# TGGT1_305290 (putative vacuolar atp synthase subunit e) in Toxoplasma gondii

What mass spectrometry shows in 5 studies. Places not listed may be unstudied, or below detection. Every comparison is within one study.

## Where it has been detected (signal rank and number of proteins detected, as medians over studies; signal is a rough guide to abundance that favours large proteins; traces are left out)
* tachyzoites — rank 520 of 4400 (3 studies, 450 to 1100)
* cultured cells — rank 630 of 2600 (1 study)

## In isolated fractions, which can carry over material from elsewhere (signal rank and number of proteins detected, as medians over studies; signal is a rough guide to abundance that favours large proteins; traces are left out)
* tachyzoites, secreted proteins — rank 170 of 610 (1 study)